## Mycobacteroides abscessus MAB_2679 (Uncharacterized protein)

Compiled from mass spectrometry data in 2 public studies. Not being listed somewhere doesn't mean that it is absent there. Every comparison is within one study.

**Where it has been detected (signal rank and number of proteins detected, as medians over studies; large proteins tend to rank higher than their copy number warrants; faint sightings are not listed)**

- cultured cells  no. 770 of 2700 (1 study)

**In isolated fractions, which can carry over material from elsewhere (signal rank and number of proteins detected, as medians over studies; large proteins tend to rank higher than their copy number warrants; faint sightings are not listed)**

- cultured cells, extracellular vesicles  no. 25 of 89 (1 study)
- 16HBE14o- cells, microvesicles (Homo sapiens with Mycobacteroides abscessus)  no. 1300 of 4500 (1 study)